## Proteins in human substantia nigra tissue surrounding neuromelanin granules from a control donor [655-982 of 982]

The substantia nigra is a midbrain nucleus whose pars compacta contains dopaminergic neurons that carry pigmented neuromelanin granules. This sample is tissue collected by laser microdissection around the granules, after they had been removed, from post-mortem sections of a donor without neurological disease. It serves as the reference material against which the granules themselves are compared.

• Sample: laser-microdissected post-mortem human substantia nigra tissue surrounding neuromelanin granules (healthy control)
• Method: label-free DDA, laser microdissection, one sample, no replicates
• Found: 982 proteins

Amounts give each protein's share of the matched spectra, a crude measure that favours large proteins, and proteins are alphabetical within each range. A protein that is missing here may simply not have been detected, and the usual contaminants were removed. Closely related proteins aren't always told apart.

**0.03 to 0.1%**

| Gene | Description |
| --- | --- |
| ACTR2 | Actin-related protein 2 |
| ADD3 | Gamma-adducin |
| ADH5 | Alcohol dehydrogenase class-3 |
| AFG3L2 | Mitochondrial inner membrane m-AAA protease component AFG3L2 |
| AHSA1 | Activator of 90 kDa heat shock protein ATPase homolog 1 |
| AKR1A1 | Aldo-keto reductase family 1 member A1 |
| AKR7A2 | Aflatoxin B1 aldehyde reductase member 2 |
| ANK3 | Ankyrin-3 |
| APMAP | Adipocyte plasma membrane-associated protein |
| APOO | MICOS complex subunit MIC26 |
| APP | Amyloid-beta precursor protein |
| ARPC4 | Actin-related protein 2/3 complex subunit 4 |
| ARRB1 | Beta-arrestin-1 |
| ATP5MF | ATP synthase F(0) complex subunit f, mitochondrial |
| ATP5MK | ATP synthase F(0) complex subunit k, mitochondrial |
| ATP6V1G2 | V-type proton ATPase subunit G 2 |
| BCAS1 | Breast carcinoma-amplified sequence 1 |
| CALB2 | Calretinin |
| CAP2 | Adenylyl cyclase-associated protein 2 |
| CAPG | Macrophage-capping protein |
| CCDC6 | Coiled-coil domain-containing protein 6 |
| CDK5 | Cyclin-dependent kinase 5 |
| CEND1 | Cell cycle exit and neuronal differentiation protein 1 |
| CHL1 | Neural cell adhesion molecule L1-like protein |
| CKAP5 | Cytoskeleton-associated protein 5 |
| CNTN2 | Contactin-2 |
| COX4I1 | Cytochrome c oxidase subunit 4 isoform 1, mitochondrial |
| CPLX2 | Complexin-2 |
| CRIP2 | Cysteine-rich protein 2 |
| CSNK2A1 | Casein kinase II subunit alpha |
| CSTB | Cystatin-B |
| CYB5B | Cytochrome b5 type B |
| DCTN3 | Dynactin subunit 3 |
| DCXR | L-xylulose reductase |
| DGLUCY | D-glutamate cyclase, mitochondrial |
| DLG4 | Disks large homolog 4 |
| DYNC1I1 | Cytoplasmic dynein 1 intermediate chain 1 |
| DYNLL2 | Dynein light chain 2, cytoplasmic |
| DYNLRB1 | Dynein light chain roadblock-type 1 |
| EEF1D | Elongation factor 1-delta |
| EFR3B | Protein EFR3 homolog B |
| EIF5A | Eukaryotic translation initiation factor 5A-1 |
| ELOB | Elongin-B |
| ETFDH | Electron transfer flavoprotein-ubiquinone oxidoreductase, mitochondrial |
| FABP5 | Fatty acid-binding protein 5 |
| FGA | Fibrinogen alpha chain |
| FKBP1A | Peptidyl-prolyl cis-trans isomerase FKBP1A |
| FKBP2 | Peptidyl-prolyl cis-trans isomerase FKBP2 |
| FLOT1 | Flotillin-1 |
| FMNL2 | Formin-like protein 2 |
| G6PD | Glucose-6-phosphate 1-dehydrogenase |
| GCLC | Glutamate--cysteine ligase catalytic subunit |
| GET3 | ATPase GET3 |
| GNAI1 | Guanine nucleotide-binding protein G(i) subunit alpha-1 |
| GNAS | Guanine nucleotide-binding protein G(s) subunit alpha isoforms short |
| GNG2 | Guanine nucleotide-binding protein G(I)/G(S)/G(O) subunit gamma-2 |
| GNL1 | Guanine nucleotide-binding protein-like 1 |
| GPX4 | Phospholipid hydroperoxide glutathione peroxidase GPX4 |
| GSTO1 | Glutathione S-transferase omega-1 |
| HIBADH | 3-hydroxyisobutyrate dehydrogenase, mitochondrial |
| HNRNPA2B1 | Heterogeneous nuclear ribonucleoproteins A2/B1 |
| HSD17B12 | Very-long-chain 3-oxoacyl-CoA reductase |
| IARS2 | Isoleucine--tRNA ligase, mitochondrial |
| LLGL1 | Lethal(2) giant larvae protein homolog 1 |
| LTA4H | Leukotriene A-4 hydrolase |
| MAP1LC3B2 | Microtubule-associated protein 1 light chain 3 beta 2 |
| MAPRE1 | Microtubule-associated protein RP/EB family member 1 |
| MARCKSL1 | MARCKS-related protein |
| MAT2A | S-adenosylmethionine synthase isoform type-2 |
| ME2 | NAD-dependent malic enzyme, mitochondrial |
| MVP | Major vault protein |
| MYL6 | Myosin light polypeptide 6 |
| NDUFA11 | NADH dehydrogenase [ubiquinone] 1 alpha subcomplex subunit 11 |
| NDUFA13 | NADH dehydrogenase [ubiquinone] 1 alpha subcomplex subunit 13 |
| NDUFA2 | NADH dehydrogenase [ubiquinone] 1 alpha subcomplex subunit 2 |
| NDUFB4 | NADH dehydrogenase [ubiquinone] 1 beta subcomplex subunit 4 |
| NDUFS5 | NADH dehydrogenase [ubiquinone] iron-sulfur protein 5 |
| NDUFV2 | NADH dehydrogenase [ubiquinone] flavoprotein 2, mitochondrial |
| NECAB2 | N-terminal EF-hand calcium-binding protein 2 |
| NHERF1 | Na(+)/H(+) exchange regulatory cofactor NHE-RF1 |
| NIPSNAP3A | Protein NipSnap homolog 3A |
| NME2 | Nucleoside diphosphate kinase B |
| NPTN | Neuroplastin |
| NRGN | Neurogranin |
| NRXN3 | Neurexin-3 |
| OPTN | Optineurin |
| PAFAH1B2 | Platelet-activating factor acetylhydrolase IB subunit alpha2 |
| PAFAH1B3 | Platelet-activating factor acetylhydrolase IB subunit alpha1 |
| PAICS | Bifunctional phosphoribosylaminoimidazole carboxylase/phosphoribosylaminoimidazole succinocarboxamide synthetase |
| PCCB | Propionyl-CoA carboxylase beta chain, mitochondrial |
| PCLO | Protein piccolo |
| PDHA1 | Pyruvate dehydrogenase E1 component subunit alpha, somatic form, mitochondrial |
| PDHX | Pyruvate dehydrogenase protein X component, mitochondrial |
| PDIA6 | Protein disulfide-isomerase A6 |
| PENK | Proenkephalin-A |
| PGM2L1 | Glucose 1,6-bisphosphate synthase |
| PHF24 | PHD finger protein 24 |
| PHYHIP | Phytanoyl-CoA hydroxylase-interacting protein |
| PITHD1 | PITH domain-containing protein 1 |
| PPIB | Peptidyl-prolyl cis-trans isomerase B |
| PRPSAP1 | Phosphoribosyl pyrophosphate synthase-associated protein 1 |
| PSMA2 | Proteasome subunit alpha type-2 |
| PSMD11 | 26S proteasome non-ATPase regulatory subunit 11 |
| PTGR1 | Prostaglandin reductase 1 |
| PTPN11 | Tyrosine-protein phosphatase non-receptor type 11 |
| PTPRD | Receptor-type tyrosine-protein phosphatase delta |
| PTPRN | Receptor-type tyrosine-protein phosphatase-like N |
| RAB3C | Ras-related protein Rab-3C |
| RGS14 | Regulator of G-protein signaling 14 |
| RHOG | Rho-related GTP-binding protein RhoG |
| RHOT1 | Mitochondrial Rho GTPase 1 |
| RIDA | 2-iminobutanoate/2-iminopropanoate deaminase |
| RMDN3 | Regulator of microtubule dynamics protein 3 |
| RPS3 | Small ribosomal subunit protein uS3 |
| RPSA | Small ribosomal subunit protein uS2 |
| RUVBL1 | RuvB-like 1 |
| SACM1L | Phosphatidylinositol-3-phosphatase SAC1 |
| SAMM50 | Sorting and assembly machinery component 50 homolog |
| SDHB | Succinate dehydrogenase [ubiquinone] iron-sulfur subunit, mitochondrial |
| SERPINB6 | Serpin B6 |
| SND1 | Staphylococcal nuclease domain-containing protein 1 |
| SNPH | Syntaphilin |
| SPART | Spartin |
| SSBP1 | Single-stranded DNA-binding protein, mitochondrial |
| STMN1 | Stathmin |
| STX1A | Syntaxin-1A |
| SYT2 | Synaptotagmin-2 |
| TBCA | Tubulin-specific chaperone A |
| TOM1L2 | TOM1-like protein 2 |
| TPPP3 | Tubulin polymerization-promoting protein family member 3 |
| UBE2L3 | Ubiquitin-conjugating enzyme E2 L3 |
| UQCRQ | Cytochrome b-c1 complex subunit 8 |
| VAMP1 | Vesicle-associated membrane protein 1 |
| VWA5A | von Willebrand factor A domain-containing protein 5A |
| WARS1 | Tryptophan--tRNA ligase, cytoplasmic |

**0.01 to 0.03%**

| Gene name | Protein |
| --- | --- |
| ABI1 | Abl interactor 1 |
| ACAA2 | 3-ketoacyl-CoA thiolase, mitochondrial |
| ACO1 | Cytoplasmic aconitate hydratase |
| ACOT13 | Acyl-coenzyme A thioesterase 13 |
| ADAM22 | Disintegrin and metalloproteinase domain-containing protein 22 |
| ADAM23 | Disintegrin and metalloproteinase domain-containing protein 23 |
| ADCY5 | Adenylate cyclase type 5 |
| ADISSP | Adipose-secreted signaling protein |
| AGK | Acylglycerol kinase, mitochondrial |
| AK3 | GTP:AMP phosphotransferase AK3, mitochondrial |
| ALAD | Delta-aminolevulinic acid dehydratase |
| AP3D1 | AP-3 complex subunit delta-1 |
| APRT | Adenine phosphoribosyltransferase |
| AQP1 | Aquaporin-1 |
| ARL3 | ADP-ribosylation factor-like protein 3 |
| ATP5F1D | ATP synthase F(1) complex subunit delta, mitochondrial |
| ATP6AP1 | V-type proton ATPase subunit S1 |
| ATP6V1F | V-type proton ATPase subunit F |
| B2M | Beta-2-microglobulin |
| BAIAP2 | BAR/IMD domain-containing adapter protein 2 |
| BSG | Basigin |
| C2CD2L | Phospholipid transfer protein C2CD2L |
| C3 | Complement C3 |
| CAPZB | F-actin-capping protein subunit beta |
| CARHSP1 | Calcium-regulated heat-stable protein 1 |
| CASK | Peripheral plasma membrane protein CASK |
| CDS2 | Phosphatidate cytidylyltransferase 2 |
| CNRIP1 | CB1 cannabinoid receptor-interacting protein 1 |
| COL4A1 | Collagen alpha-1(IV) chain |
| COMT | Catechol O-methyltransferase |
| CORO2B | Coronin-2B |
| COX6B1 | Cytochrome c oxidase subunit 6B1 |
| COX7A2L | Cytochrome c oxidase subunit 7A2-like, mitochondrial |
| CRYL1 | Lambda-crystallin homolog |
| CSE1L | Exportin-2 |
| CST3 | Cystatin-C |
| CYB5R1 | NADH-cytochrome b5 reductase 1 |
| DDAH2 | Putative hydrolase DDAH2 |
| DIABLO | Diablo IAP-binding mitochondrial protein |
| DIRAS2 | GTP-binding protein Di-Ras2 |
| DLG2 | Disks large homolog 2 |
| DMTN | Dematin |
| DNAJB2 | DnaJ homolog subfamily B member 2 |
| DPP7 | Dipeptidyl peptidase 2 |
| DYNC1I2 | Cytoplasmic dynein 1 intermediate chain 2 |
| DYNC1LI1 | Cytoplasmic dynein 1 light intermediate chain 1 |
| EHD1 | EH domain-containing protein 1 |
| EIF4H | Eukaryotic translation initiation factor 4H |
| EPS15L1 | Epidermal growth factor receptor substrate 15-like 1 |
| ERMN | Ermin |
| ERP29 | Endoplasmic reticulum resident protein 29 |
| ESYT2 | Extended synaptotagmin-2 |
| ETFB | Electron transfer flavoprotein subunit beta |
| FAM162A | Protein FAM162A |
| GGCT | Gamma-glutamylcyclotransferase |
| GLIPR2 | Golgi-associated plant pathogenesis-related protein 1 |
| GMFB | Glia maturation factor beta |
| GNPDA1 | Glucosamine-6-phosphate deaminase 1 |
| GPHN | Gephyrin |
| GSK3A | Glycogen synthase kinase-3 alpha |
| HADH | Hydroxyacyl-coenzyme A dehydrogenase, mitochondrial |
| HARS1 | Histidine--tRNA ligase, cytoplasmic |
| HDHD2 | Haloacid dehalogenase-like hydrolase domain-containing protein 2 |
| HLA-A | HLA class I histocompatibility antigen, A alpha chain |
| HMOX2 | Heme oxygenase 2 |
| HNRNPH3 | Heterogeneous nuclear ribonucleoprotein H3 |
| HNRNPR | Heterogeneous nuclear ribonucleoprotein R |
| HNRNPU | Heterogeneous nuclear ribonucleoprotein U |
| HP1BP3 | Heterochromatin protein 1-binding protein 3 |
| HPX | Hemopexin |
| HSDL1 | Inactive hydroxysteroid dehydrogenase-like protein 1 |
| IGSF1 | Immunoglobulin superfamily member 1 |
| ILVBL | 2-hydroxyacyl-CoA lyase 2 |
| IPO5 | Importin-5 |
| KIF1A | Kinesin-like protein KIF1A |
| KLC1 | Kinesin light chain 1 |
| LAMP2 | Lysosome-associated membrane glycoprotein 2 |
| LGI1 | Leucine-rich glioma-inactivated protein 1 |
| MAL2 | Protein MAL2 |
| MAP1S | Microtubule-associated protein 1S |
| MAP2K2 | Dual specificity mitogen-activated protein kinase kinase 2 |
| ME3 | NADP-dependent malic enzyme, mitochondrial |
| MIF | Macrophage migration inhibitory factor |
| MINK1 | Misshapen-like kinase 1 |
| MMUT | Methylmalonyl-CoA mutase, mitochondrial |
| MPC2 | Mitochondrial pyruvate carrier 2 |
| MPI | Mannose-6-phosphate isomerase |
| MT-ND5 | NADH-ubiquinone oxidoreductase chain 5 |
| MTCH1 | Mitochondrial carrier homolog 1 |
| MTPN | Myotrophin |
| MTX2 | Metaxin-2 |
| NADK2 | NAD kinase 2, mitochondrial |
| NAP1L4 | Nucleosome assembly protein 1-like 4 |
| NAPA | Alpha-soluble NSF attachment protein |
| NAXD | ATP-dependent (S)-NAD(P)H-hydrate dehydratase |
| NAXE | NAD(P)H-hydrate epimerase |
| NCL | Nucleolin |
| NDRG1 | Protein NDRG1 |
| NDUFA7 | NADH dehydrogenase [ubiquinone] 1 alpha subcomplex subunit 7 |
| NDUFA8 | NADH dehydrogenase [ubiquinone] 1 alpha subcomplex subunit 8 |
| NDUFB10 | NADH dehydrogenase [ubiquinone] 1 beta subcomplex subunit 10 |
| NDUFB3 | NADH dehydrogenase [ubiquinone] 1 beta subcomplex subunit 3 |
| NDUFC2 | NADH dehydrogenase [ubiquinone] 1 subunit C2 |
| NDUFS4 | NADH dehydrogenase [ubiquinone] iron-sulfur protein 4, mitochondrial |
| NEDD8 | Ubiquitin-like protein NEDD8 |
| NFS1 | Cysteine desulfurase |
| NIPSNAP2 | Protein NipSnap homolog 2 |
| NQO2 | Ribosyldihydronicotinamide dehydrogenase [quinone] |
| NSFL1C | NSFL1 cofactor p47 |
| NUDT5 | ADP-sugar pyrophosphatase |
| OMG | Oligodendrocyte-myelin glycoprotein |
| OPCML | Opioid-binding protein/cell adhesion molecule |
| OXR1 | Oxidation resistance protein 1 |
| PA2G4 | Proliferation-associated protein 2G4 |
| PABPC1 | Polyadenylate-binding protein 1 |
| PCBP1 | Poly(rC)-binding protein 1 |
| PCP4 | Calmodulin regulator protein PCP4 |
| PFN2 | Profilin-2 |
| PGLS | 6-phosphogluconolactonase |
| PITPNA | Phosphatidylinositol transfer protein alpha isoform |
| PLCD1 | 1-phosphatidylinositol 4,5-bisphosphate phosphodiesterase delta-1 |
| PLCD3 | 1-phosphatidylinositol 4,5-bisphosphate phosphodiesterase delta-3 |
| PPP1CB | Serine/threonine-protein phosphatase PP1-beta catalytic subunit |
| PREP | Prolyl endopeptidase |
| PRXL2A | Peroxiredoxin-like 2A |
| PSAP | Prosaposin |
| PSMA6 | Proteasome subunit alpha type-6 |
| PSMB2 | Proteasome subunit beta type-2 |
| PSMB3 | Proteasome subunit beta type-3 |
| PSMC3 | 26S proteasome regulatory subunit 6A |
| PTGDS | Prostaglandin-H2 D-isomerase |
| PTGES2 | Prostaglandin E synthase 2 |
| RAB5A | Ras-related protein Rab-5A |
| RAB5B | Ras-related protein Rab-5B |
| RAB6B | Ras-related protein Rab-6B |
| RABL6 | Rab-like protein 6 |
| RACK1 | Small ribosomal subunit protein RACK1 |
| RAD23B | UV excision repair protein RAD23 homolog B |
| ROCK2 | Rho-associated protein kinase 2 |
| RPL18 | Large ribosomal subunit protein eL18 |
| RPL27 | Large ribosomal subunit protein eL27 |
| RPL6 | Large ribosomal subunit protein eL6 |
| RPL7A | Large ribosomal subunit protein eL8 |
| RPL9 | Large ribosomal subunit protein uL6 |
| RPLP0 | Large ribosomal subunit protein uL10 |
| RPLP2 | Large ribosomal subunit protein P2 |
| RPN2 | Dolichyl-diphosphooligosaccharide--protein glycosyltransferase subunit 2 |
| RPS18 | Small ribosomal subunit protein uS13 |
| RPS3A | Small ribosomal subunit protein eS1 |
| RPS6KA2 | Ribosomal protein S6 kinase alpha-2 |
| RPS7 | Small ribosomal subunit protein eS7 |
| SARS2 | Serine--tRNA ligase, mitochondrial |
| SBF1 | Myotubularin-related protein 5 |
| SCAMP5 | Secretory carrier-associated membrane protein 5 |
| SDR39U1 | Epimerase family protein SDR39U1 |
| SFXN5 | Sideroflexin-5 |
| SGIP1 | SH3-containing GRB2-like protein 3-interacting protein 1 |
| SH3GL3 | Endophilin-A3 |
| SHTN1 | Shootin-1 |
| SIAE | Sialate O-acetylesterase |
| SLC44A1 | Choline transporter-like protein 1 |
| SLC6A17 | Sodium-dependent neutral amino acid transporter SLC6A17 |
| SLC9A1 | Sodium/hydrogen exchanger 1 |
| SLK | STE20-like serine/threonine-protein kinase |
| SNCB | Beta-synuclein |
| ST13P4 | Putative protein FAM10A4 |
| STX7 | Syntaxin-7 |
| SUGT1 | Protein SGT1 homolog |
| SV2B | Synaptic vesicle glycoprotein 2B |
| SVIP | Small VCP/p97-interacting protein |
| SYNGR3 | Synaptogyrin-3 |
| SYT5 | Synaptotagmin-5 |
| SYT7 | Synaptotagmin-7 |
| TFG | Protein TFG |
| TGM2 | Protein-glutamine gamma-glutamyltransferase 2 |
| TIMM50 | Mitochondrial import inner membrane translocase subunit TIM50 |
| TIMM9 | Mitochondrial import inner membrane translocase subunit Tim9 |
| TMT1A | Thiol S-methyltransferase TMT1A |
| TOLLIP | Toll-interacting protein |
| TOMM22 | Mitochondrial import receptor subunit TOM22 homolog |
| TPBG | Trophoblast glycoprotein |
| TRAP1 | Heat shock protein 75 kDa, mitochondrial |
| TXN | Thioredoxin |
| TXNDC17 | Thioredoxin domain-containing protein 17 |
| UQCR10 | Cytochrome b-c1 complex subunit 9 |
| UQCRB | Cytochrome b-c1 complex subunit 7 |
| USP14 | Ubiquitin carboxyl-terminal hydrolase 14 |
| VPS26A | Vacuolar protein sorting-associated protein 26A |
| VPS29 | Vacuolar protein sorting-associated protein 29 |
| WDR47 | WD repeat-containing protein 47 |
| WDR7 | WD repeat-containing protein 7 |
| XPNPEP1 | Xaa-Pro aminopeptidase 1 |
| XPO1 | Exportin-1 |